**capn1a, Calpain 1, (mu/I) large subunit a in Danio rerio [B8A6G0]**

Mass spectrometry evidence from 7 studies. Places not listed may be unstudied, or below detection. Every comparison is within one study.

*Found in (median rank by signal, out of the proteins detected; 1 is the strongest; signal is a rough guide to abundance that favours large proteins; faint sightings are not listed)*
- atrium  rank 990 of 5300 (1 study)
- heart atrium  rank 430 of 830 (1 study)
- ventricle  rank 1100 of 5000 (1 study)
- eye  rank 880 of 2700 (1 study)
- liver  rank 1800 of 5200 (1 study)
- larval trunk  rank 3000 of 5700 (1 study)
- sperm  rank 3100 of 4700 (1 study)

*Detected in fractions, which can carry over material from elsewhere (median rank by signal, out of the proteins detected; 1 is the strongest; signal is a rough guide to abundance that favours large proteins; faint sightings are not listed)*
- lens, cortex  rank 260 of 1600 (1 study)
- lens, nucleus  rank 380 of 1500 (1 study)

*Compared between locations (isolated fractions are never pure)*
- lens nucleus vs lens cortex [lens of adult wild-type AB zebrafish]: 1.6× lower (n=3)